## RAP2A Ras-related protein Rap-2a in Homo sapiens [P10114]

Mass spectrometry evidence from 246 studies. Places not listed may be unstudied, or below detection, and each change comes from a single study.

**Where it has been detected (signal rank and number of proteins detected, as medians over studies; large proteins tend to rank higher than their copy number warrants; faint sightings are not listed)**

* urinary bladder; no. 260 of 4600 (1 study)
* temporal cortex; no. 310 of 5300 (1 study)
* bile duct; no. 630 of 4600 (1 study)
* substantia nigra; no. 710 of 4800 (3 studies, 570 to 1000)
* cerebral cortex; no. 760 of 5500 (5 studies, 470 to 1200)
* middle temporal gyrus; no. 650 of 3200 (1 study)
* sensorimotor cortex; no. 700 of 3200 (1 study)
* white matter; no. 630 of 2600 (5 studies, 360 to 920)
* temporal lobe; no. 770 of 3800 (1 study)
* brainstem; no. 800 of 4000 (1 study)
* hippocampal graft (Homo sapiens with Mus musculus); no. 1100 of 7600 (1 study)
* frontal cortex; no. 820 of 3900 (4 studies, 740 to 1100)
* thoracic aorta; no. 1100 of 6800 (1 study)
* brain; no. 1000 of 4700 (5 studies, 240 to 1600)
* occipital cortex; no. 950 of 3800 (1 study)
* AGS cells; no. 1100 of 5200 (2 studies)
* parietal cortex; no. 950 of 3700 (1 study)
* premotor cortex; no. 960 of 3700 (1 study)
* cortical plate; no. 810 of 2600 (1 study)
* placenta; no. 910 of 2500 (1 study)
* prefrontal cortex; no. 750 of 1600 (3 studies, 340 to 1100)
* amygdala; no. 820 of 1700 (1 study)
* hippocampus; no. 1400 of 4800 (3 studies, 1400 to 2600)
* diffuse intrinsic pontine glioma cells; no. 1200 of 3300 (1 study)
* entorhinal cortex; no. 1400 of 4800 (1 study)
* iPSC-derived astrocytes; no. 1600 of 6000 (2 studies, 1300 to 1900)
* blood platelets; no. 1300 of 4100 (1 study)
* high-grade glioma; no. 1300 of 3500 (2 studies, 1200 to 1300)
* iPSC-derived cortical neurons; no. 1500 of 4600 (1 study)
* HaCaT cells; no. 1700 of 5800 (2 studies, 890 to 2500)
* iPSC-derived microglia; no. 1800 of 6500 (3 studies, 840 to 2800)
* ovary; no. 1300 of 3600 (2 studies, 1300 to 1400)
* meninges; no. 1100 of 2400 (1 study)
* leukemic stem/progenitor cells; no. 2000 of 7800 (1 study)
* head and neck squamous cell carcinoma tumor; no. 2200 of 9200 (1 study)
* olfactory bulb; no. 1300 of 3000 (2 studies, 680 to 1900)
* kidney organoids; no. 1400 of 3500 (1 study)
* cerebellum; no. 1500 of 3700 (4 studies, 330 to 2500)
* ventricular zone; no. 1300 of 2600 (1 study)
* trophectoderm-like cells; no. 2400 of 8600 (1 study)
* appendix; no. 1200 of 2000 (1 study)
* platelets; no. 1700 of 3800 (2 studies, 1100 to 2200)
* iPSC-derived macrophages; no. 2000 of 5300 (3 studies, 940 to 3200)
* Burkitt lymphoma tumor; no. 1900 of 4900 (1 study)
* differentiated neural progenitor cells; no. 2100 of 5900 (1 study)
* trigeminal ganglion; no. 1300 of 2300 (1 study)
* Purkinje cells; no. 1600 of 3400 (1 study)
* HepG2 cells; no. 2500 of 7800 (5 studies, 2000 to 5600)
* iPSC-derived midbrain dopaminergic neurons; no. 2400 of 6800 (2 studies, 1100 to 3700)
* tonsil; no. 1400 of 2200 (1 study)
* mobilized peripheral blood CD34+ cells; no. 2600 of 8300 (1 study)
* pheochromocytoma cells; no. 1800 of 3600 (1 study)
* cortical organoids; no. 2100 of 4800 (1 study)
* medulla oblongata; no. 1700 of 2900 (1 study)
* induced neurons; no. 2700 of 7600 (3 studies, 1700 to 3200)
* anus; no. 1600 of 2600 (1 study)
* mature monocyte-derived dendritic cells (Homo sapiens with human herpesvirus 2); no. 2000 of 3800 (1 study)
* MCF7-TR cells; no. 1800 of 3100 (1 study)
* iPSC-derived astrocytes (Homo sapiens with JC polyomavirus); no. 2800 of 7600 (1 study)
* A673 cells; no. 2600 of 6300 (1 study)
* mature monocyte-derived dendritic cells (Homo sapiens with human herpesvirus 1); no. 2000 of 3800 (1 study)
* skeletal muscle myotubes; no. 1900 of 3300 (1 study)
* lymphoma cell lines; no. 3100 of 9100 (1 study)
* HT-29 cells; no. 3200 of 9400 (2 studies, 2900 to 3500)
* muscle-tendon tissue; no. 1800 of 3000 (1 study)
* microglia; no. 2800 of 7200 (1 study)
* adrenal gland; no. 2000 of 3600 (1 study)
* neural progenitor cells; no. 2600 of 5700 (1 study)
* CA1 region of hippocampus; no. 2600 of 5300 (1 study)
* lung tumor; no. 2900 of 6800 (2 studies, 1400 to 4400)
* interventricular septum; no. 2600 of 5400 (1 study)
* monocyte-derived mature dendritic cells (Homo sapiens with Human alphaherpesvirus 1); no. 2300 of 3900 (1 study)
* monocyte-derived mature dendritic cells (Homo sapiens with Human alphaherpesvirus 2); no. 2300 of 3900 (1 study)
* medulloblastoma; no. 3200 of 7700 (2 studies, 2800 to 3700)
* HEK293 cells; no. 3400 of 8100 (11 studies, middle half 2800 to 4500)
* HEK293T cells; no. 3300 of 7800 (9 studies, middle half 3100 to 4500)
* JJN-3 cells; no. 3500 of 8400 (1 study)
* MDA-MB-231 cells; no. 3000 of 6000 (6 studies, 1100 to 6200)
* kidney cortex; no. 3000 of 6200 (1 study)
* pluripotent stem cells; no. 2900 of 5600 (1 study)
* glioblastoma; no. 3600 of 8300 (2 studies, 3100 to 4100)
* iPSC-derived neurons; no. 3400 of 7500 (4 studies, 2000 to 5500)
* cholangiocytes; no. 3500 of 7500 (1 study)
* MM.1S cells; no. 3500 of 7600 (2 studies, 1500 to 5600)
* SK-MEL-239 cells; no. 2800 of 4700 (1 study)
* monocyte-derived mature dendritic cells; no. 2500 of 3800 (1 study)
* SaOS-2 cells; no. 3400 of 7000 (1 study)
* medulloblastoma tumor; no. 3800 of 8300 (1 study)
* telencephalic organoids; no. 3200 of 5900 (1 study)
* perirhinal cortex; no. 2900 of 4900 (1 study)
* KCNR cells; no. 4000 of 8700 (1 study)
* HEK293T cells (Homo sapiens with Severe acute respiratory syndrome coronavirus 2); no. 3100 of 5200 (1 study)
* skin-derived mast cells; no. 2800 of 4100 (1 study)
* MCF10A cells; no. 3900 of 7800 (2 studies, 3500 to 4300)
* neurons; no. 3400 of 5800 (1 study)
* IMR-90 cells; no. 3900 of 7500 (1 study)
* CD4+ T cells; no. 3900 of 7700 (2 studies, 2500 to 5400)
* iPSC-derived cardioids; no. 3000 of 4600 (1 study)
* Merkel cell carcinoma xenograft tumor (Homo sapiens with Mus musculus); no. 4600 of 11000 (1 study)
* double-positive cells; no. 3400 of 5800 (1 study)
* peripheral blood mononuclear cells; no. 3700 of 6600 (1 study)
* cerebral organoids; no. 3800 of 6800 (3 studies, 3500 to 5400)
* AML cells; no. 3600 of 6000 (1 study)
* NCI-H929 cells; no. 4300 of 8500 (1 study)
* Mast97 cells; no. 4400 of 8700 (1 study)
* T cells; no. 3400 of 5100 (1 study)
* breast; no. 4100 of 7300 (1 study)
* iPSC-derived dopaminergic neurons; no. 4500 of 8800 (1 study)
* iPSC-derived cardiomyocytes; no. 3900 of 6400 (4 studies, 2900 to 5400)
* Ewing sarcoma cells; no. 4200 of 7300 (1 study)
* SH-SY5Y cells; no. 4600 of 8700 (7 studies, 2900 to 6400)
* neural stem cells; no. 4500 of 8400 (2 studies, 4000 to 5000)
* BE(2)-C cells; no. 4200 of 7400 (1 study)
* A375 cells; no. 4400 of 8000 (2 studies, 3800 to 5100)
* A549 cells; no. 4600 of 8700 (4 studies, 3600 to 5700)
* SW620 cells; no. 4000 of 6500 (1 study)
* synovial fibroblasts; no. 3900 of 6000 (1 study)
* prostate cancer cells; no. 4600 of 8400 (2 studies, 2600 to 6700)
* craniopharyngioma; no. 3700 of 5300 (1 study)
* embryonic stem cells; no. 4900 of 9000 (3 studies, 4200 to 5800)
* bone marrow mesenchymal stromal cells; no. 4000 of 5800 (1 study)
* PC-3 cells; no. 4500 of 7500 (1 study)
* N/TERT-1 keratinocytes; no. 4400 of 6900 (1 study)
* iPSC-derived cardiac cells; no. 4500 of 6800 (1 study)
* HEK293 Flp-In cells; no. 5000 of 8400 (1 study)
* HMy2.C1R cells; no. 4900 of 7700 (1 study)
* valve interstitial cells; no. 4900 of 7600 (1 study)
* RC-K8 cells; no. 5000 of 7800 (1 study)
* lentoid bodies; no. 5300 of 8700 (1 study)
* MAST109 cells; no. 5300 of 8700 (1 study)
* SK-MEL-28 cells; no. 6000 of 11000 (1 study)
* iPSC-derived neural cells; no. 5300 of 8300 (1 study)
* K562 cells; no. 5200 of 7700 (1 study)
* TT cells; no. 5400 of 8100 (1 study)
* NCI-H660 cells; no. 5900 of 9500 (1 study)
* colorectal tumor; no. 6100 of 10000 (1 study)
* PSN1 cells; no. 5800 of 8900 (1 study)
* NALM-6 cells; no. 5600 of 8100 (1 study)
* embryoid bodies; no. 5900 of 9000 (1 study)
* foreskin fibroblasts; no. 6200 of 9000 (1 study)

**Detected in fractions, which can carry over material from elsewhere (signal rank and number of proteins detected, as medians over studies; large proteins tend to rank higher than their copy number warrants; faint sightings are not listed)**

* MT-2 cells, extracellular vesicles (Homo sapiens with human T-lymphotropic virus 1); no. 130 of 570 (1 study)
* Jurkat cells, SMA-resistant membranes; no. 270 of 1500 (1 study)
* HEK293T cells, lysosomes; no. 380 of 2700 (1 study)
* iPSC-derived astrocytes, extracellular vesicles; no. 380 of 2700 (1 study)
* NB-EBC1 cells, plasma membrane; no. 550 of 5000 (1 study)
* fetal cortex cerebroids, insoluble extracellular matrix fraction; no. 420 of 2500 (1 study)
* middle frontal gyrus, membranes; no. 350 of 1700 (1 study)
* frontal cortex, sarkosyl-insoluble fraction; no. 420 of 2100 (1 study)
* K562 cells, lysosomes; no. 620 of 3700 (1 study)
* white matter, extracellular vesicles; no. 610 of 3500 (1 study)
* brain white matter, myelin; no. 720 of 4600 (1 study)
* brain, sarkosyl-insoluble fraction; no. 560 of 2500 (1 study)
* NLF cells, plasma membrane; no. 850 of 4300 (1 study)
* Kelly cells, plasma membrane; no. 770 of 3400 (1 study)
* amniotic fluid, extracellular vesicles; no. 900 of 4100 (2 studies, 620 to 1200)
* SH-SY5Y cells, plasma membrane; no. 960 of 4600 (1 study)
* HEK293T cells, extracellular vesicles; no. 1000 of 4200 (1 study)
* neuroblastoma xenograft, plasma membrane; no. 1000 of 4300 (1 study)
* NGP cells, plasma membrane; no. 1200 of 5500 (1 study)
* K562 cells, lysosomal insoluble fraction; no. 1100 of 3600 (1 study)
* spinal cord, synaptoneurosomes; no. 1400 of 5500 (1 study)
* NBL-S cells, plasma membrane; no. 1300 of 4800 (1 study)
* cerebral cortex, microvessels; no. 1500 of 6100 (1 study)
* SK-N-AS cells, plasma membrane; no. 1300 of 4400 (1 study)
* cerebral cortex, synaptoneurosomes; no. 1500 of 5400 (1 study)
* angular gyrus, sarkosyl-insoluble fraction; no. 1800 of 7500 (1 study)

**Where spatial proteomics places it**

* plasma membrane (UniProt gives midbody and cell projection); Flp-In 293 cells, HFFF2 cells, NCI-H322 cells, HEK293 cells, SGBS adipocytes, SGBS preadipocytes, iNeurons, A549 cells

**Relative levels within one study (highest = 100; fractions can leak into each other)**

* HCC1187 cells 100, BT-549 cells 76, SK-BR-3 cells 73, HCC1937 cells 55, down to HCC70 cells 40
* MDA-MB-157 cells 100, T47D cells 61, HCC1419 cells 57, SUM149PT cells 50, down to MCF7 cells 39
* BT-549 cells 100, SUM185PE cells 77, HCC1937 cells 71, MDA-MB-468 cells 59, down to MDA-MB-453 cells 35
* SH-4 cells 100, G-361 cells 54, SK-MEL-3 cells 50, SK-MEL-1 cells 46, down to A375 cells 24
* TALL-104 cells 100, Kasumi-10 cells 47, CCRF-HSB-2 cells 43, DND-41 cells 38, down to COG-LL-394h cells 16
* fractions of neural stem cells: nucleus 100, whole 53, cytosol 43
* fractions of DiFi cells: extracellular vesicles 100, heavy extracellular vesicles 31

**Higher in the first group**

* human ASC/TERT1 adipose-derived mesenchymal stem cells carrying an empty vector; osteogenic induction for 14 days vs growth medium (day 0), mock control cells: 2.7x (n=3)
* human bone marrow-derived mesenchymal stromal cells expanded in culture; adipogenic differentiation (14 days) vs undifferentiated: 8.9x (n=5)
* human neural stem cells differentiated in culture for 14 days vs human neural stem cells in culture; 14 days of differentiation (PBS) vs undifferentiated: 2.9x (n=3)
* human DU145 prostate cancer cells; menadione vs untreated: 1.5x (n=4)
* CD34-positive hematopoietic stem cells from mobilized peripheral blood of healthy donors, expanded in vitro; 14 days on 2D polystyrene vs day 0: 1.6x (n=4)
* CD34-positive hematopoietic stem cells from mobilized peripheral blood of healthy donors, expanded in vitro; 14 days on 3D PDMS scaffolds vs day 0: 1.7x (n=4)
* human HT-1080 fibrosarcoma cells; RSL3 vs vehicle (DMSO): 1.4x (n=3)
* H9 human embryonic stem cells differentiating into induced neurons by NGN2 induction; day 4 vs day 0 of neuronal differentiation: 1.4x (n=2)
* H9 human embryonic stem cells differentiating into induced neurons by NGN2 induction; day 6 vs day 0 of neuronal differentiation: 1.4x (n=2)
* H9 human embryonic stem cells differentiating into induced neurons by NGN2 induction; day 8 vs day 0 of neuronal differentiation: 1.8x (n=2)
* H9 human embryonic stem cells differentiating into induced neurons by NGN2 induction; day 10 vs day 0 of neuronal differentiation: 1.7x (n=2)
* H9 human embryonic stem cells differentiating into induced neurons by NGN2 induction; day 12 vs day 0 of neuronal differentiation: 1.8x (n=2)
* human iPSC-derived NGN2-induced glial-free excitatory neurons (igNeurons) differentiated from iPSCs; 9 days of differentiation vs undifferentiated iPSCs: 2.8x (n=3)
* human iPSC-derived NGN2-induced glial-free excitatory neurons (igNeurons) differentiated from iPSCs; day 40 neurons vs undifferentiated iPSCs: 5.2x (n=3)
* human iPSC-derived cells carrying doxycycline-inducible NGN2, cultured feeder-free; day 7 of neuronal induction vs undifferentiated iPSCs: 5x (n=3)
* human iPSC-derived cells carrying doxycycline-inducible NGN2, cultured feeder-free; day 14 of neuronal induction vs undifferentiated iPSCs: 7x (n=3)
* human KOLF2.1J iPSCs differentiated into neurons in culture; day 7 of neuronal differentiation vs undifferentiated iPSCs: 3.5x (n=5)
* human KOLF2.1J iPSCs differentiated into neurons in culture; day 10 of neuronal differentiation vs undifferentiated iPSCs: 3.7x (n=5)
* human KOLF2.1J iPSCs differentiated into neurons in culture; day 14 of neuronal differentiation vs undifferentiated iPSCs: 5.8x (n=5)
* human KOLF2.1J iPSCs differentiated into neurons in culture; day 21 of neuronal differentiation vs undifferentiated iPSCs: 7.4x (n=5)
* human KOLF2.1J iPSCs differentiated into neurons in culture; day 28 of neuronal differentiation vs undifferentiated iPSCs: 6.9x (n=5)
* human Ff-I01 iPSCs differentiated into hepatocyte-like cells in 2D culture; day 4 of differentiation vs day 0 iPSCs: 1.6x (n=2)
* human Ff-I01 iPSCs differentiated into hepatocyte-like cells in 2D culture; day 7 of differentiation vs day 0 iPSCs: 3.6x (n=3)
* human Ff-I01 iPSCs differentiated into hepatocyte-like cells in 2D culture; day 9 of differentiation vs day 0 iPSCs: 2.9x (n=3)
* human Ff-I01 iPSCs differentiated into hepatocyte-like cells in 2D culture; day 11 of differentiation vs day 0 iPSCs: 3.1x (n=3); this study has 3 more such comparisons
* lysosomes isolated by Lyso-IP from human K562 CRISPRi cells (total lysosomal extract); MYLIP knockdown vs non-targeting control: 1.7x (n=3)
* iPSC-derived kidney organoids at day 25 of differentiation; hypoxia (1% O2, 48 h) then 5-day normoxic recovery vs normoxia at day 25: 1.7x (n=4)
* immortalized human KM155C25 skeletal muscle satellite cells; differentiation day 3 (72 h) vs proliferating myoblasts (day -1): 1.3x (n=3)
* immortalized human KM155C25 skeletal muscle satellite cells; differentiation day 4 (96 h) vs proliferating myoblasts (day -1): 1.4x (n=3)
* human LUHMES cells differentiated towards neurons in culture; day 15 of differentiation vs day 0, wild type: 9x (n=3)
* human MCF7 breast cancer cells; long-term estrogen-deprived (LTED) vs parental, both serum-starved and unstimulated: 3x (n=3)
* human MCF7 breast cancer cells; long-term estrogen-deprived (LTED) cells in their own estrogen-free medium vs parental cells in normal medium: 3.3x (n=3)
* human MCF7 breast cancer cells; long-term estrogen deprivation vs parental regular medium: 1.6x (n=3)
* human MDA-MB-231 triple-negative breast cancer cells; radioresistant vs parental (radiosensitive): 2.3x (n=3)
* human NB1 neuroblastoma cells; ALKAL2 with lorlatinib vs ALKAL2 alone, 24 h: 1.3x (n=2)
* hSYN1::dTomato-positive cells FACS-sorted from telencephalic organoids grown from human H9 dual reporter stem cells; day 120 vs day 40 in hSYN1::dTomato+ neurons: 1.9x (n=3)
* human PANC-1 pancreatic cancer cells; RMC-7977 (168 h) vs DMSO: 1.6x (n=3)
* pancreatic cells differentiated in vitro from human embryonic stem cell line HUES8; day 59 duct-like organoids vs day 13 pancreatic progenitors: 1.7x (n=3)
* human PaTu-8988T pancreatic cancer cells; 5 uM brequinar (24 h) vs DMSO: 1.4x (n=3)
* human ReNcell neural stem cells differentiated into neurons; day 3 vs day 0 of neuronal induction, 2D culture: 2.5x (n=2)
* human ReNcell neural stem cells differentiated into neurons; day 8 vs day 0 of neuronal induction, 2D culture: 3.6x (n=2)
* human ReNcell neural stem cells differentiated into neurons; day 18 vs day 0 of neuronal induction, 2D culture: 3.5x (n=2)
* human ReNcell neural stem cells differentiated into neurons; day 3 vs day 0 of neuronal induction, 3D culture: 1.7x (n=2); this study has 2 more such comparisons
* human SH-SY5Y neuroblastoma cells; differentiated vs undifferentiated, wild type: 2.1x (n=3)
* human SH-SY5Y neuroblastoma cells; retinoic acid in 10% FBS for 6 days vs undifferentiated: 1.9x (n=3)
* human SH-SY5Y neuroblastoma cells; retinoic acid in 3% FBS for 6 days vs undifferentiated: 2.5x (n=3)
* human SW620 colorectal adenocarcinoma cells vs human SW480 colorectal adenocarcinoma cells; SW620 vs SW480 cells: 1.4x (n=3)
* intact dorsal forebrain-enriched telencephalic organoids grown from human H9 embryonic stem cells; day 60 vs day 40: 1.4x (n=3)
* intact dorsal forebrain-enriched telencephalic organoids grown from human H9 embryonic stem cells; day 90 vs day 60: 1.9x (n=3)
* human naive pluripotent stem cells differentiated in 2D culture toward trophectoderm; 2% DMSO vs N2B27 medium without DMSO: 1.6x
* human U251 glioblastoma cells under continuous temozolomide treatment; temozolomide for 6 days vs untreated: 2.3x (n=5)
* human U251 glioblastoma cells under continuous temozolomide treatment; temozolomide for 10 days vs untreated: 1.8x (n=5)

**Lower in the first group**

* surgically resected breast tissue from patients with triple-negative breast cancer; triple-negative breast tumor vs matched adjacent non-tumor tissue: 2.2x (n=9)
* human CHLA-25 Ewing sarcoma cells with doxycycline-inducible EWSR1-ERG shRNA; doxycycline-induced EWSR1-ERG knockdown vs untreated: 1.8x (n=3)
* human HEK293T cells; MARCHF6 knockout vs non-targeting control: 1.4x (n=3)
* human Huh7.5 hepatoma cells transduced with lentivirus; Zika virus infection vs mock, in empty-vector control cells: quantified only in control mock (n=4)
* human induced pluripotent stem cells 201B7 vs human dermal fibroblasts HDF1388 in culture; iPSC 201B7 vs parental dermal fibroblasts: 1.7x (n=3)
* laser-microdissected inner epidermis (excluding stratum corneum) of human skin biopsies; lesional vs non-lesional skin of psoriasis patients: 1.8x (n=8)
* small extracellular vesicles from the supernatant of human iPSC-derived astrocytes; JC polyomavirus infection (day 28) vs mock infection: 2.3x (n=4)
* small extracellular vesicles from the supernatant of human iPSC-derived astrocytes; TNFα and IL-1β stimulation (14 days) vs unstimulated: 1.9x (n=5)
* lysosomes isolated by Lyso-IP from human K562 CRISPRi cells (total lysosomal extract); ATP6V1E1 knockdown vs non-targeting control: 1.8x (n=3)
* tissue-engineered human veins; reconditioning with whole blood vs decellularized: 2x (n=15)

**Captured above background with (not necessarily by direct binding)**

* anti-FLAG pull-downs from human HaCaT keratinocytes expressing FLAG-tagged dengue virus envelope protein; wild-type envelope pull-down vs control pull-down: quantified only in HaCaT WT E (n=3)
* anti-FLAG pull-downs from human HaCaT keratinocytes expressing FLAG-tagged dengue virus envelope protein; E273T envelope pull-down vs control pull-down: quantified only in HaCaT E273T (n=3)
* acyl-biotin exchange pull-downs from human HEK293T cells; with hydroxylamine vs without hydroxylamine: quantified only in with hydroxylamine (n=2)
* click chemistry streptavidin pull-downs (hydroxylamine eluted) from human HEK293T cells; alk-16 labelling vs DMSO, both hydroxylamine eluted: quantified only in alk-16 (n=3)
* streptavidin pull-downs of APEX2-biotinylated proteins from human HEK293T cells; lysosomal APEX2 (LAMP1) vs cytosolic APEX2 (NES): 3.3x (n=3)
* streptavidin pull-downs of APEX2-biotinylated proteins from human HEK293T cells; late endosome/lysosome APEX2 (LAMTOR1) vs cytosolic APEX2 (NES): 2x (n=3)
* anti-FLAG pull-downs from human Huh7 cells expressing FLAG-tagged dengue virus envelope protein; wild-type envelope pull-down vs control pull-down: quantified only in Huh7 WT E (n=3)
* anti-FLAG pull-downs from human Huh7 cells expressing FLAG-tagged dengue virus envelope protein; E273T envelope pull-down vs control pull-down: quantified only in Huh7 E273T (n=3)
* farnesyl-azide pull-downs from human NCI-H1975 lung cancer cells; farnesyl-azide labeled pull-down vs unlabeled control: 2x (n=3)
* farnesyl-azide pull-downs from human NCI-H2009 lung cancer cells; farnesyl-azide labeled pull-down vs unlabeled control: 2.6x (n=3)
* farnesyl-azide pull-downs from human NCI-H727 lung cancer cells; farnesyl-azide labeled pull-down vs unlabeled control: 2.9x (n=3)
* streptavidin pull-downs from patient-derived glioblastoma culture U3017MG; surface-biotinylated capture vs control capture, hypoxia: quantified only in Surface hypoxia (n=3)

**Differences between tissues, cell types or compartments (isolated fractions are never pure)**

* Homo sapiens A549 cells; late vs early endosomes, infected without amphotericin B: 2.3x higher (n=3)
* Homo sapiens CD4+ T cells; membrane/organelle fraction vs cytosol, resting cells: 1.8x higher (n=3)
* cortical brain tissue of healthy adult humans; isolated cerebral vessels vs bulk cortical tissue: 3.2x lower (n=4)
* conditioned medium of human DiFi colorectal cancer cells grown in a 3D hollow-fiber bioreactor; non-vesicular fraction vs small EVs: quantified only in Small EVs (n=4)
* Homo sapiens iPSC-derived cortical neurons; neurites vs somata, wild-type ZNF804A: 1.5x higher (n=5)
* extracellular vesicles from conditioned medium of human Jurkat cells; 100,000 g pellet vs 10,000 g pellet: 2.8x higher (n=3)
* human neural stem cells; nucleus vs whole cell input: 1.9x higher (n=4)
* human neural stem cells; nucleus vs cytosol: 2.3x higher (n=4)
* Homo sapiens; hSYN1::dTomato+ neurons vs SOX2::EGFP+ progenitors at day 40: 1.6x lower (n=3)
* Homo sapiens; hSYN1::dTomato+ neurons vs SOX2::EGFP+ progenitors at day 90: 1.4x higher (n=3)
* Homo sapiens trophectoderm stem cells; extracellular vesicles vs whole cell lysate: quantified only in EVs (n=6)